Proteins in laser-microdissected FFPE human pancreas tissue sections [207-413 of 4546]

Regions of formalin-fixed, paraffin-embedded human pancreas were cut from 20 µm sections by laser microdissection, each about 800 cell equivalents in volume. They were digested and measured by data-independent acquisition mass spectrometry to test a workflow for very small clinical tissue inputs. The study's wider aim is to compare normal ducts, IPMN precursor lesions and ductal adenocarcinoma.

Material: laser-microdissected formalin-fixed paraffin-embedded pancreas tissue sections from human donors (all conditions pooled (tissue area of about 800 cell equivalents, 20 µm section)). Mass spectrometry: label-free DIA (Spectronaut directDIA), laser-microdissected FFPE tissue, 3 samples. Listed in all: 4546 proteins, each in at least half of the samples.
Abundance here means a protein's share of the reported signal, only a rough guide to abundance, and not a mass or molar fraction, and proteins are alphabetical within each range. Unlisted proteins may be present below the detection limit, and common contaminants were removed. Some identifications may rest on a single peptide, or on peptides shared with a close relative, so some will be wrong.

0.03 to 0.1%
AARS1 [P49588]; ACADVL [P49748]; ACAT1 [P24752]; ACO2 [Q99798]; ACOT1 [Q86TX2]; ACTN4 [O43707]; ADH1B [P00325]; ADK [P55263]; ADRM1 [Q16186]; AFG2B [Q9BVQ7]; AHCY [P23526]; AHCYL1 [O43865]; AK2 [P54819]; ALDH18A1 [P54886]; ALDH1A2 [O94788]; ALDH2 [P05091]; ALDH6A1 [Q02252]; ALDH9A1 [P49189]; ANXA11 [P50995]; ANXA2 [P07355]; ARF4 [P18085]; ARFIP2 [P53365]; ARPC4 [P59998]; ASNS [P08243]; ATIC [P31939]; ATP1A1 [P05023]; ATP5ME [P56385]; ATP5PO [P48047]; BCAT1 [P54687]; BSG [P35613].
CA2 [P00918]; CALM1/CALM2/CALM3 [P0DP23]; CALU [O43852]; CAPZA1 [P52907]; CCT5 [P48643]; CCT8 [P50990]; CDV3 [Q9UKY7]; CELA3A [P09093]; CLIC1 [O00299]; CLPS [P04118]; COL1A2 [P08123]; COL3A1 [P02461]; COL6A2 [P12110]; CORO1B [Q9BR76]; COX4I1 [P13073]; CSTB [P04080]; CTRB1 [P17538]; CYB5A [P00167]; CYB5R1 [Q9UHQ9]; CYC1 [P08574]; DCTN2 [Q13561]; DCXR [Q7Z4W1]; DDB1 [Q16531]; DDX1 [Q92499]; DDX17 [Q92841]; DECR1 [Q16698]; DLD [P09622]; DNAJC3 [Q13217]; DSP [P15924]; EEF1D [P29692].
EIF2S3 [P41091]; EIF3L [Q9Y262]; EIF4B [P23588]; ERP44 [Q9BS26]; ETFA [P13804]; FAU [P62861]; FDXR [P22570]; FKBP11 [Q9NYL4]; FLNA [P21333]; FLNB [O75369]; FUBP3 [Q96I24]; GAA [P10253]; GALK1 [P51570]; GALK2 [Q01415]; GALNT7 [Q86SF2]; GAPDH [P04406]; GATD3 [P0DPI2]; GNAS [P63092]; GOLGA3 [Q08378]; GOT1 [P17174]; GPI [P06744]; GPX1 [P07203]; GSS [P48637]; GSTM5 [P46439]; H2AZ1/H2AZ2 [P0C0S5]; HADHA [P40939]; HIBCH [Q6NVY1]; HINT1 [P49773]; HNRNPA3 [P51991]; HNRNPH1 [P31943].
HNRNPR [O43390]; HSPA9 [P38646]; HSPG2 [P98160]; IMPA2 [O14732]; IMPDH2 [P12268]; KCTD14 [Q9BQ13]; LAMA5 [O15230]; LAP3 [P28838]; LARS1 [Q9P2J5]; LENG9 [Q96B70]; LGALS1 [P09382]; LONP1 [P36776]; LRPPRC [P42704]; LSM3 [P62310]; MAL2 [Q969L2]; MAOA [P21397]; MAPK1 [P28482]; MATR3 [P43243]; MDH2 [P40926]; MPST [P25325]; MTHFD1 [P11586]; MYH10 [P35580]; MYH9 [P35579]; MYL12B/MYL12A [O14950]; MYO1C [O00159]; NHERF1 [O14745]; NIBAN1 [Q9BZQ8]; NIBAN2 [Q96TA1]; NID2 [Q14112]; NIPSNAP2 [O75323].
NME2 [P22392]; NONO [Q15233]; NPEPPS [P55786]; NPTN [Q9Y639]; PA2G4 [Q9UQ80]; PABPC1 [P11940]; PABPC4 [Q13310]; PBDC1 [Q9BVG4]; PBLD [P30039]; PCBP1 [Q15365]; PCYOX1 [Q9UHG3]; PDCD6IP [Q8WUM4]; PFN1 [P07737]; PFN2 [P35080]; PGLS [O95336]; PGM3 [O95394]; PGRMC1 [O00264]; PHB1 [P35232]; PHB2 [Q99623]; PKP1 [Q13835]; PLPBP [O94903]; PMM2 [O15305]; PNLIPRP1 [P54315]; PRKAR2A [P13861]; PRSS1 [P07477]; PSAP [P07602]; PSMA3 [P25788]; PSMB6 [P28072]; PSMC4 [P43686]; PSME1 [Q06323].
PTGFRN [Q9P2B2]; PYCR1 [P32322]; RAB1B [Q9H0U4]; RAB3D [O95716]; RAB7A [P51149]; RALY [Q9UKM9]; RCC1 [P18754]; REG1A [P05451]; RPL10 [P27635]; RPL21 [P46778]; RPL30 [P62888]; RPL36 [Q9Y3U8]; RPL36AL [Q969Q0]; RPL38 [P63173]; RPL5 [P46777]; RPL9 [P32969]; RPN1 [P04843]; RPS10 [P46783]; RPS11 [P62280]; RPS24 [P62847]; SARDH [Q9UL12]; SARS1 [P49591]; SCAMP2 [O15127]; SEC61B [P60468]; SEC63 [Q9UGP8]; SERPINB1 [P30740]; SFPQ [P23246]; SHMT2 [P34897]; SLC4A4 [Q9Y6R1]; SOD3 [P08294].
SPTAN1 [Q13813]; SPTBN1 [Q01082]; SRPRA [P08240]; SRPRB [Q9Y5M8]; STIP1 [P31948]; STT3A [P46977]; SUCLG2 [Q96I99]; TAGLN2 [P37802]; TALDO1 [P37837]; TBCA [O75347]; TCP1 [P17987]; TDRD10 [Q5VZ19]; TFG [Q92734]; TMEM214 [Q6NUQ4]; TMPO [P42167]; TRAP1 [Q12931]; TUBB [P07437]; TXN [P10599]; U2AF2 [P26368]; UBA1 [P22314]; UFL1 [O94874]; UQCRFS1 [P47985]; VARS1 [P26640]; VCP [P55072]; XPNPEP1 [Q9NQW7]; XRCC5 [P13010]; YARS1 [P54577].